Drosophila melanogaster Prx2540-2 (Peroxiredoxin 2540-2) [Q7JX87]

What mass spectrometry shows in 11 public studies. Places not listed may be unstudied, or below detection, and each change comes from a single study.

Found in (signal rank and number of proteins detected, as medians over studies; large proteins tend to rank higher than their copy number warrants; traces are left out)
* S2R+ cells | #190 of 4200 (1 study)
* head | #270 of 5100 (2 studies, 27 to 510)
* whole body | #290 of 4900 (2 studies, 220 to 350)
* male accessory gland | #210 of 1500 (1 study)
* flight muscle | #800 of 2200 (1 study)
* female reproductive tract | #760 of 1700 (1 study)

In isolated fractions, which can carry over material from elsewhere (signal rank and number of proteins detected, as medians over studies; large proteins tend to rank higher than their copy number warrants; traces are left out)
* L2-4 cells, cytoplasm | #240 of 3300 (1 study)
* brain, mitochondria | #240 of 2000 (1 study)
* L2-4 cells, membranes | #360 of 3900 (1 study)
* L2-4 cells, soluble nuclear extract | #740 of 3800 (1 study)

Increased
* POLγ exonuclease-deficient mtDNA mutator vs tamas wild-type control [fat body of third instar Drosophila melanogaster larvae]: 2.4x (n=4)
* P. entomophila infection (6 h) vs uninfected [dissected guts of adult male Drosophila melanogaster]: 4.1x (n=5)
* P. entomophila infection (16 h) vs uninfected [dissected guts of adult male Drosophila melanogaster]: 4.8x (n=5)
* P. entomophila infection (16 h) vs uninfected [dissected guts of adult female Drosophila melanogaster]: quantified only in female 16 h infected (n=5)

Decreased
* mating with iab-6cocu males vs mating with wild-type males [reproductive tract of adult mated female Drosophila melanogaster with ovaries removed]: 3.6x (n=5)
* Virilizer knockdown vs lacZ control knockdown [Drosophila S2R+ cells]: 1.6x (n=4)

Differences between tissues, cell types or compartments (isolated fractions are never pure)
* jump muscle vs flight muscle [Drosophila melanogaster]: 1.9x higher (n=2)